A0A3Q2TY54 PLD phosphodiesterase domain-containing protein in Gallus gallus

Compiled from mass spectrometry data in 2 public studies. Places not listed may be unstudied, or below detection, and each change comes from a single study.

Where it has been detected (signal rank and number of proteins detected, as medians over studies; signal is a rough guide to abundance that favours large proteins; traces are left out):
• chondrogenic micromass culture; #3400 of 5900 (1 study)

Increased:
• chondrogenic micromass cultures from chicken embryonic limb bud chondroprogenitor cells; day 15 vs day 1 of chondrogenic culture: 5.7x (n=3)
• chondrogenic micromass cultures from chicken embryonic limb bud chondroprogenitor cells; day 6 vs day 1 of chondrogenic culture: 3x (n=3)

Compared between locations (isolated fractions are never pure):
• Gallus gallus embryo cells; migrasomes (collagen) vs cell body: 2x higher (n=3)
• Gallus gallus embryo cells; migrasomes (trypsin) vs cell body: 2.2x higher (n=2)